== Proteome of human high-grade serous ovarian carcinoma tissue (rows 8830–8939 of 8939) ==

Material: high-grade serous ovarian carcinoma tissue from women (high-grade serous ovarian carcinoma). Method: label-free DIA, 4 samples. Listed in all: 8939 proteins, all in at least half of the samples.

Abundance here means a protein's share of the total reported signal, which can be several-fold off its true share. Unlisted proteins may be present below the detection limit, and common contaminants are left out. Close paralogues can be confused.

gene	name	share (ppm)	found_in
TRAF3IP3	TRAF3-interacting JNK-activating modulator	0.71	2/4
CHD9NB	CHD9 neighbor protein	0.71	3/4
DNAJB13	DnaJ homolog subfamily B member 13	0.71	2/4
SH3BP5L	SH3 domain-binding protein 5-like	0.71	2/4
KBTBD6	Kelch repeat and BTB domain-containing protein 6	0.71	2/4
GREB1	Protein GREB1	0.7	2/4
CDC7	Cell division cycle 7-related protein kinase	0.7	3/4
TESK2	Dual specificity testis-specific protein kinase 2	0.7	2/4
N4BP2	NEDD4-binding protein 2	0.69	2/4
ALDH3A1	Aldehyde dehydrogenase, dimeric NADP-preferring	0.68	2/4
AK5	Adenylate kinase isoenzyme 5	0.67	2/4
IGKV1D-8	Immunoglobulin kappa variable 1D-8	0.67	2/4
SYT17	Synaptotagmin-17	0.67	2/4
AXL	Tyrosine-protein kinase receptor UFO	0.67	2/4
SHROOM1	Protein Shroom1	0.67	3/4
MRNIP	MRN complex-interacting protein	0.66	3/4
PRSS56	Serine protease 56	0.66	2/4
TDG	G/T mismatch-specific thymine DNA glycosylase	0.66	2/4
AK7	Adenylate kinase 7	0.66	2/4
ALKBH8	tRNA (carboxymethyluridine(34)-5-O)-methyltransferase ALKBH8	0.66	2/4
INPP5E	Phosphatidylinositol polyphosphate 5-phosphatase type IV	0.66	2/4
PLXNA3	Plexin-A3	0.65	2/4
PLEKHS1	Pleckstrin homology domain-containing family S member 1	0.65	2/4
TSPAN1	Tetraspanin-1	0.64	2/4
SLC4A11	Solute carrier family 4 member 11	0.64	2/4
MOSPD1	Motile sperm domain-containing protein 1	0.63	2/4
HSD3B2	3 beta-hydroxysteroid dehydrogenase/Delta 5-->4-isomerase type 2	0.63	2/4
OLFM1	Noelin	0.62	2/4
SRSF12	Serine/arginine-rich splicing factor 12	0.6	2/4
RNF146	E3 ubiquitin-protein ligase RNF146	0.6	2/4
SMPD3	Sphingomyelin phosphodiesterase 3	0.59	2/4
RHPN1	Rhophilin-1	0.59	2/4
HEPH	Hephaestin	0.59	2/4
NIPSNAP3B	Protein NipSnap homolog 3B	0.58	2/4
NPNT	Nephronectin	0.58	2/4
PLCL1	Inactive phospholipase C-like protein 1	0.57	2/4
LRIG3	Leucine-rich repeats and immunoglobulin-like domains protein 3	0.57	2/4
LOXL3	Lysyl oxidase homolog 3	0.57	2/4
ARV1	Protein ARV1	0.56	2/4
ADCY3	Adenylate cyclase type 3	0.56	2/4
SPIN4	Spindlin-4	0.56	2/4
ZFP3	Zinc finger protein 3 homolog	0.55	2/4
ZCCHC12	Zinc finger CCHC domain-containing protein 12	0.55	2/4
OPHN1	Oligophrenin-1	0.55	2/4
METTL21A	Protein N-lysine methyltransferase METTL21A	0.54	2/4
SPTLC3	Serine palmitoyltransferase 3	0.54	2/4
DBH	Dopamine beta-hydroxylase	0.54	2/4
INCENP	Inner centromere protein	0.53	2/4
ILDR1	Immunoglobulin-like domain-containing receptor 1	0.53	2/4
NUDT10	Diphosphoinositol polyphosphate phosphohydrolase 3-alpha	0.53	2/4
LIN7A	Protein lin-7 homolog A	0.52	2/4
BBS5	BBSome complex member BBS5	0.51	2/4
ITGBL1	Integrin beta-like protein 1	0.51	2/4
ARMC3	Armadillo repeat-containing protein 3	0.51	2/4
WNK3	Serine/threonine-protein kinase WNK3	0.51	2/4
DNAJC24	DnaJ homolog subfamily C member 24	0.5	2/4
PGBD5	PiggyBac transposable element-derived protein 5	0.5	2/4
COLEC11	Collectin-11	0.49	2/4
ABCB1	ATP-dependent translocase ABCB1	0.48	2/4
FHL5	Four and a half LIM domains protein 5	0.48	2/4
PDE8B	High affinity cAMP-specific and IBMX-insensitive 3',5'-cyclic phosphodiesterase 8B	0.46	2/4
BICC1	Protein bicaudal C homolog 1	0.46	2/4
FIGN	Fidgetin	0.46	2/4
ZNF121	Zinc finger protein 121	0.45	2/4
SIK2	Serine/threonine-protein kinase SIK2	0.45	2/4
SEMA7A	Semaphorin-7A	0.45	2/4
RTL10	Protein Bop	0.45	2/4
CFAP97	Cilia- and flagella-associated protein 97	0.45	2/4
ROBO2	Roundabout homolog 2	0.45	2/4
WNT4	Protein Wnt-4	0.44	2/4
ADAM8	Disintegrin and metalloproteinase domain-containing protein 8	0.44	2/4
UBXN10	UBX domain-containing protein 10	0.44	2/4
OIP5	Protein Mis18-beta	0.44	2/4
PLA2G4C	Cytosolic phospholipase A2 gamma	0.44	2/4
ZNF623	Zinc finger protein 623	0.43	2/4
CLDN10	Claudin-10	0.43	2/4
RFX2	DNA-binding protein RFX2	0.43	2/4
MKNK1	MAP kinase-interacting serine/threonine-protein kinase 1	0.42	2/4
RAB7B	Ras-related protein Rab-7b	0.42	2/4
DGKE	Diacylglycerol kinase epsilon	0.41	2/4
RASGRP2	RAS guanyl-releasing protein 2	0.41	2/4
ABCA9	ATP-binding cassette sub-family A member 9	0.41	2/4
TFPI	Tissue factor pathway inhibitor	0.41	2/4
BIRC5	Baculoviral IAP repeat-containing protein 5	0.41	2/4
DGKQ	Diacylglycerol kinase theta	0.4	2/4
SEC61A2	Protein transport protein Sec61 subunit alpha isoform 2	0.4	3/4
ERMAP	Erythroid membrane-associated protein	0.4	2/4
EVI5L	EVI5-like protein	0.39	2/4
SLC19A1	Reduced folate transporter	0.39	2/4
GALNT16	Polypeptide N-acetylgalactosaminyltransferase 16	0.36	2/4
AKR7A3	Aldo-keto reductase family 7 member A3	0.36	2/4
FOXL2	Forkhead box protein L2	0.35	2/4
ARHGAP31	Rho GTPase-activating protein 31	0.34	2/4
TGDS	dTDP-D-glucose 4,6-dehydratase	0.34	2/4
LYPD6B	Ly6/PLAUR domain-containing protein 6B	0.33	2/4
RCBTB1	RCC1 and BTB domain-containing protein 1	0.33	2/4
OLFML2B	Olfactomedin-like protein 2B	0.32	2/4
SPP2	Secreted phosphoprotein 24	0.31	2/4
IQCA1	Dynein regulatory complex protein 11	0.3	2/4
CHST2	Carbohydrate sulfotransferase 2	0.3	2/4
TMEM130	Transmembrane protein 130	0.3	2/4
KICS2	KICSTOR subunit 2	0.29	2/4
IFT43	Intraflagellar transport protein 43 homolog	0.28	2/4
COCH	Cochlin	0.26	2/4
VGF	Neurosecretory protein VGF	0.25	2/4
LIN28B	Protein lin-28 homolog B	0.2	2/4
SIX5	Homeobox protein SIX5	0.2	2/4
PDE4D	3',5'-cyclic-AMP phosphodiesterase 4D	0.17	2/4
CCN2	CCN family member 2	0.16	2/4
KLRG2	Killer cell lectin-like receptor subfamily G member 2	0.12	2/4